**CG5703 NADH dehydrogenase (Ubiquinone) 24 kDa subunit, isoform A, Drosophila melanogaster**

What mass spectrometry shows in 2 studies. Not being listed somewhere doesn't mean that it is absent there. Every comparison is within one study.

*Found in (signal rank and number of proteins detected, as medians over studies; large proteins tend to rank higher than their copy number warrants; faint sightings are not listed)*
whole body: #260 of 3100 (1 study)
female reproductive tract: #400 of 1700 (1 study)
male accessory gland: #500 of 1500 (1 study)